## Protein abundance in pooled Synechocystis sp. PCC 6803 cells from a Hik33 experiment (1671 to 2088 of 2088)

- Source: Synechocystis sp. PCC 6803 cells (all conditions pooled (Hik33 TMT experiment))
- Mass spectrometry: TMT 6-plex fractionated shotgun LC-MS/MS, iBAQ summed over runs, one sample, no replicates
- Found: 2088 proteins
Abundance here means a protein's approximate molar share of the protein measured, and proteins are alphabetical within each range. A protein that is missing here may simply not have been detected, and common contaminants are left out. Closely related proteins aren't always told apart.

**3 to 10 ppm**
Id,Name
ccsA,Cytochrome c biogenesis protein CcsA
ccsB,Cytochrome c biogenesis protein CcsB
chlB,Light-independent protochlorophyllide reductase subunit B
chlD,Magnesium-chelatase subunit ChlD
chlN,Light-independent protochlorophyllide reductase subunit N
chr1_157119,[3546789 - 3548312] 3573470 bases
chr1_282265,[776961 - 776554] (REVERSE SENSE) 3573470 bases
cmpC,Bicarbonate transport ATP-binding protein CmpC
cmpR,HTH-type transcriptional activator CmpR
cobQ,Cobyric acid synthase
cph1,Phytochrome-like protein Cph1
cph2,Phytochrome-like protein cph2
ctpA,Carboxyl-terminal-processing protease
dnaA,Chromosomal replication initiator protein DnaA
folP,Dihydropteroate synthase
glpK,Glycerol kinase
hemJ,Protoporphyrinogen IX oxidase
hhoB,Putative serine protease HhoB
icfG,Protein IcfG
ispD,2-C-methyl-D-erythritol 4-phosphate cytidylyltransferase
mfd,Transcription-repair-coupling factor
miaB,tRNA-2-methylthio-N(6)-dimethylallyladenosine synthase
mnmG,tRNA uridine 5-carboxymethylaminomethyl modification enzyme MnmG
moeA,Molybdopterin molybdenumtransferase
nhaS2,Na(+)/H(+) antiporter NhaS2
nth,Endonuclease III
pacS,Probable copper-transporting ATPase PacS
parC,DNA topoisomerase 4 subunit A
pfkA2,ATP-dependent 6-phosphofructokinase 2
pma1,Cation-transporting ATPase pma1
recN,DNA repair protein RecN
rnc1,Ribonuclease 3 1
rsmE,Ribosomal RNA small subunit methyltransferase E
rsmI,Ribosomal RNA small subunit methyltransferase I
ruvC,Crossover junction endodeoxyribonuclease RuvC
sasA,Adaptive-response sensory kinase SasA
sigC,Probable RNA polymerase sigma-C factor
sll0002,
sll0005,Uncharacterized protein sll0005
sll0016,
sll0044,Sll0044 protein
sll0045,
sll0068,Sll0068 protein
sll0100,Probable hydrolase sll0100
sll0141,Sll0141 protein
sll0149,Sll0149 protein
sll0154,Putative gluconeogenesis factor
sll0166,
sll0205,Sll0205 protein
sll0243,Sll0243 protein
sll0254,Sll0254 protein
sll0260,UPF0053 protein sll0260
sll0281,Sll0281 protein
sll0283,Sll0283 protein
sll0295,Sll0295 protein
sll0300,
sll0306,
sll0309,Sll0309 protein
sll0325,Sll0325 protein
sll0337,
sll0380,
sll0385,Putative ABC transporter ATP-binding protein sll0385
sll0418,"2-methyl-6-phytyl-1,4-hydroquinone methyltransferase"
sll0482,Sll0482 protein
sll0485,NarL subfamily
sll0488,Sll0488 protein
sll0498,Sll0498 protein
sll0507,
sll0528,Putative zinc metalloprotease sll0528
sll0556,Sll0556 protein
sll0590,Sll0590 protein
sll0638,Sll0638 protein
sll0644,Esterase
sll0654,Alkaline phosphatase
sll0656,
sll0709,
sll0721,Leukotoxin LtA
sll0729,Modification methylase
sll0815,Sll0815 protein
sll0823,
sll0858,Sll0858 protein
sll0862,Sll0862 protein
sll0888,Sll0888 protein
sll0981,Sll0981 protein
sll0985,Sll0985 protein
sll1002,
sll1039,Sll1039 protein
sll1062,Sll1062 protein
sll1063,Sll1063 protein
sll1193,Sll1193 protein
sll1220,Potential NAD-reducing hydrogenase subunit
sll1222,Sll1222 protein
sll1229,histidine kinase
sll1231,
sll1263,Uncharacterized transporter sll1263
sll1276,ABC transporter
sll1286,Sll1286 protein
sll1289,Sll1289 protein
sll1354,
sll1365,Sll1365 protein
sll1372,Sll1372 protein
sll1374,Uncharacterized symporter sll1374
sll1384,Sll1384 protein
sll1399,Sll1399 protein
sll1401,Sll1401 protein
sll1424,Sll1424 protein
sll1439,Sll1439 protein
sll1455,Sll1455 protein
sll1457,
sll1462,
sll1507,Sll1507 protein
sll1516,[456826 - 454715] (REVERSE SENSE) 3573470 bases
sll1527,Sll1527 protein
sll1549,Sll1549 protein
sll1550,Sll1550 protein
sll1590,[1492785 - 1491637] (REVERSE SENSE) 3573470 bases
sll1624,Regulatory components of sensory transduction system
sll1658,Sll1658 protein
sll1664,Sll1664 protein
sll1672,Circadian input-output histidine kinase CikA
sll1683,
sll1691,Sll1691 protein
sll1764,Sll1764 protein
sll1870,ABC transporter
sll1924,Sll1924 protein
sll1934,Sll1934 protein
sll1959,
sll1971,Sll1971 protein
sll2008,Processing protease
sll5042,"[41334 - 40414] (REVERSE SENSE) Synechocystis sp. PCC 6803 plasmid pSYSM DNA, complete genome"
sll5083,AAA+ ATPase domain-containing protein
sll5094,
sll7030,Sll7030 protein
sll7085,"[82158 - 80206] (REVERSE SENSE) Synechocystis sp. PCC 6803 plasmid pSYSA DNA, complete genome"
sll7089,CRISPR-associated RAMP Cmr3
sll7090,Uncharacterized protein
slr0089,
slr0091,Aldehyde dehydrogenase
slr0093,DnAJ-like protein slr0093
slr0104,Uncharacterized protein slr0104
slr0105,Slr0105 protein
slr0114,Slr0114 protein
slr0238,Slr0238 protein
slr0300,Slr0300 protein
slr0354,ABC transporter
slr0361,Uncharacterized RNA pseudouridine synthase slr0361
slr0364,Slr0364 protein
slr0377,Slr0377 protein
slr0378,7-beta-(4-carbaxybutanamido)cephalosporanic acid acylase
slr0386,Slr0386 protein
slr0397,Slr0397 protein
slr0408,Slr0408 protein
slr0418,Slr0418 protein
slr0451,
slr0454,Cation or drug efflux system protein
slr0468,Slr0468 protein
slr0514,Slr0514 protein
slr0590,Slr0590 protein
slr0630,Slr0630 protein
slr0646,
slr0682,Histidinol dehydrogenase homolog
slr0688,Slr0688 protein
slr0692,
slr0728,[112845 - 114185] 3573470 bases
slr0753,Uncharacterized transporter slr0753
slr0818,Slr0818 protein
slr0867,Slr0867 protein
slr0878,Slr0878 protein
slr0880,
slr0897,Endoglucanase
slr0904,Slr0904 protein
slr0913,Slr0913 protein
slr0920,Slr0920 protein
slr0937,Slr0937 protein
slr0950,Slr0950 protein
slr0969,
slr1028,Slr1028 protein
slr1048,
slr1052,Slr1052 protein
slr1056,Slr1056 protein
slr1071,Slr1071 protein
slr1077,Slr1077 protein
slr1085,Slr1085 protein
slr1095,Slr1095 protein
slr1113,ABC transporter
slr1115,Slr1115 protein
slr1125,
slr1149,ABC transporter
slr1162,Slr1162 protein
slr1167,Uncharacterized oxidoreductase slr1167
slr1169,Slr1169 protein
slr1247,
slr1253,Slr1253 protein
slr1257,Slr1257 protein
slr1303,Slr1303 protein
slr1305,Regulatory components of sensory transduction system
slr1393,histidine kinase
slr1396,Slr1396 protein
slr1397,Slr1397 protein
slr1413,Slr1413 protein
slr1420,D-ribulose kinase
slr1428,Slr1428 protein
slr1464,UPF0026 protein slr1464
slr1521,
slr1529,Nitrogen assimilation regulatory protein
slr1535,Slr1535 protein
slr1552,Slr1552 protein
slr1563,Probable ketoamine kinase slr1563
slr1603,Slr1603 protein
slr1653,
slr1677,Slr1677 protein
slr1764,Uncharacterized protein slr1764
slr1771,Slr1771 protein
slr1773,Slr1773 protein
slr1778,Slr1778 protein
slr1788,Slr1788 protein
slr1799,Slr1799 protein
slr1803,
slr1809,Slr1809 protein
slr1811,Slr1811 protein
slr1819,Uncharacterized protein slr1819
slr1821,Putative zinc metalloprotease slr1821
slr1871,Transcriptional regulator
slr1927,Slr1927 protein
slr1928,Slr1928 protein
slr1939,Slr1939 protein
slr1991,
slr2013,Slr2013 protein
slr2015,Slr2015 protein
slr2019,ABC transporter
slr2119,Slr2119 protein
slr2126,Slr2126 protein
slr5054,Slr5054 protein
slr6015,Slr6015 protein
slr6041,histidine kinase
slr7037,Slr7037 protein
slr8026,MarR family transcriptional regulatory protein
smf,Protein Smf
spkC,Serine/threonine-protein kinase C
spkF,Serine/threonine-protein kinase F
spoT,"Probable guanosine-3',5'-bis(diphosphate) 3'-pyrophosphohydrolase"
sppA,Protease 4
ssl0385,
ssl0564,Response regulator like protein
ssl5039,Uncharacterized protein
ssr1766,Ssr1766 protein
ssr2551,Ssr2551 protein
ssr3532,Ssr3532 protein
ssr6003,Ssr6003 protein
tgt,Queuine tRNA-ribosyltransferase
tilS,tRNA(Ile)-lysidine synthase
trmB,tRNA (guanine-N(7)-)-methyltransferase
truB,tRNA pseudouridine synthase B
ureF,Urease accessory protein UreF
ziaA,Zinc-transporting ATPase

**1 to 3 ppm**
Id,Protein name
arcC,Carbamate kinase
bioF,Putative 8-amino-7-oxononanoate synthase
chlL,Light-independent protochlorophyllide reductase iron-sulfur ATP-binding protein
desC,sn-1 stearoyl-lipid 9-desaturase
dnaB,Replicative DNA helicase DnaB
dnaE-N,DNA polymerase III subunit alpha
htrA,Putative serine protease HtrA
hypB,Hydrogenase maturation factor HypB
kdpD,Putative sensor protein KdpD
lepB2,Probable signal peptidase I-2
MgdE,Monoglucosyldiacylglycerol epimerase
moaC/mobA,Molybdenum cofactor biosynthesis bifunctional protein
nadD,Probable nicotinate-nucleotide adenylyltransferase
nrdA,Ribonucleoside-diphosphate reductase subunit alpha
pca2_4_103,
recF,DNA replication and repair protein RecF
recG,ATP-dependent DNA helicase RecG
sll0085,Sll0085 protein
sll0162,Sll0162 protein
sll0242,Sll0242 protein
sll0267,Sll0267 protein
sll0284,Sll0284 protein
sll0294,Sll0294 protein
sll0405,Sll0405 protein
sll0412,UPF0754 thylakoid membrane protein sll0412
sll0499,Sll0499 protein
sll0544,DNA polymerase III subunit delta
sll0549,Sll0549 protein
sll0586,Sll0586 protein
sll0703,Sll0703 protein
sll0804,Sll0804 protein
sll0827,Sll0827 protein
sll0912,ABC transporter
sll0914,Sll0914 protein
sll0938,Aspartate transaminase
sll1037,Sll1037 protein
sll1060,UPF0182 protein sll1060
sll1076,
sll1084,Sll1084 protein
sll1124,histidine kinase
sll1189,
sll1228,Circadian input-output histidine kinase CikA
sll1247,Uncharacterized protein sll1247
sll1271,Sll1271 protein
sll1280,Sll1280 protein
sll1297,
sll1334,histidine kinase
sll1350,Sll1350 protein
sll1353,Circadian input-output histidine kinase CikA
sll1434,
sll1489,Sll1489 protein
sll1601,Sll1601 protein
sll1608,Sll1608 protein
sll1643,5-formyltetrahydrofolate cyclo-ligase
sll1689,
sll1752,Sll1752 protein
sll1831,
sll1864,Chloride channel protein
sll1869,
sll1906,44.5 kD bacteriochlorophyll synthase subunit
sll1939,Sll1939 protein
sll1957,
sll1995,Sll1995 protein
sll2015,Sll2015 protein
sll7078,WYL domain-containing protein
slr0081,Sensory transduction protein RegX3
slr0197,phospholipase D
slr0210,histidine kinase
slr0222,histidine kinase
slr0262,Slr0262 protein
slr0302,Slr0302 protein
slr0303,Slr0303 protein
slr0401,Spermidine/putrescine-binding periplasmic protein
slr0533,histidine kinase
slr0594,Slr0594 protein
slr0615,ABC transporter
slr0640,histidine kinase
slr0643,Slr0643 protein
slr0724,
slr0748,Slr0748 protein
slr0864,ABC transporter
slr1053,Slr1053 protein
slr1073,Slr1073 protein
slr1094,Slr1094 protein
slr1134,Slr1134 protein
slr1142,Slr1142 protein
slr1211,
slr1230,Universal stress protein Slr1230
slr1324,histidine kinase
slr1384,Slr1384 protein
slr1395,Slr1395 protein
slr1403,Slr1403 protein
slr1474,Slr1474 protein
slr1485,Slr1485 protein
slr1498,
slr1515,Slr1515 protein
slr1520,Slr1520 protein
slr1544,Slr1544 protein
slr1593,Slr1593 protein
slr1674,Slr1674 protein
slr1699,Slr1699 protein
slr1710,
slr1737,Slr1737 protein
slr1760,Regulatory components of sensory transduction system
slr1776,High affinity sulfate transporter
slr1814,Slr1814 protein
slr1849,
slr1875,Uncharacterized protein slr1875
slr1888,Slr1888 protein
slr1919,Uncharacterized protein slr1919
slr1959,Slr1959 protein
slr1968,Slr1968 protein
slr2042,Uncharacterized protein slr2042
slr2046,Fat protein
slr5016,HTH cro/C1-type domain-containing protein
slr6013,Slr6013 protein
slr6016,Slr6016 protein
slr7080,CRISPR-associated protein Csx3
smc,Chromosome partition protein Smc
spkE,Serine/threonine-protein kinase-like protein E
ssl0312,Ssl0312 protein
yefM,Antitoxin YefM
ziaR,Transcriptional repressor SmtB homolog

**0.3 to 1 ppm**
Id,Protein
cbiD,Cobalt-precorrin-5B C(1)-methyltransferase
dspA,Drug sensory protein A
glmM,Phosphoglucosamine mutase
lnt,Apolipoprotein N-acyltransferase
pta,Phosphate acetyltransferase
sll0142,Cation or drug efflux system protein
sll0424,Sll0424 protein
sll0449,Sll0449 protein
sll0794,
sll0910,Sll0910 protein
sll1003,histidine kinase
sll1265,Sll1265 protein
sll1396,Sll1396 protein
sll1429,Sll1429 protein
sll1477,Sll1477 protein
sll1833,
sll1878,ABC transporter
sll1879,Ycf55-like protein
sll1929,
sll5086,GntR family transcriptional regulatory protein
sll7063,CRISPR type III-associated protein domain-containing protein
slr0459,Slr0459 protein
slr0787,Bifunctional NMN adenylyltransferase/Nudix hydrolase
slr0822,Cation-transporting ATPase E1-E2 ATPase
slr0883,
slr0889,Uncharacterized protein slr0889
slr1107,Slr1107 protein
slr1212,
slr1243,Slr1243 protein
slr1298,Uncharacterized protein slr1298
slr1664,Slr1664 protein
slr1895,Slr1895 protein
slr6108,Slr6108 protein
slr7014,CRISPR-associated protein Cas6 C-terminal domain-containing protein
slr7041,Slr7041 protein
slr7068,Slr7068 protein

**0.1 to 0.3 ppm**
Gene,Protein name
hypF,Carbamoyltransferase HypF
priA,Replication restart protein PriA
sll0178,Sll0178 protein
sll7066,CRISPR type III-associated protein domain-containing protein